CTHT_0002040 Serine/threonine-protein phosphatase, Chaetomium thermophilum [G0RZ82]

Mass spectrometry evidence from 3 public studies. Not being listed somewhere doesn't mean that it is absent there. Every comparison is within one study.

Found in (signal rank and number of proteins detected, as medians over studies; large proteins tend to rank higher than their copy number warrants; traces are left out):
* mycelium; #1800 of 3700 (1 study)
* cultured cells; #3300 of 5000 (1 study)

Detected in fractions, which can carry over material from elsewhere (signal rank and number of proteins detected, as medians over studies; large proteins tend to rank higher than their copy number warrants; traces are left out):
* cultured cells, high-molecular-weight SEC fractions; #490 of 3000 (1 study)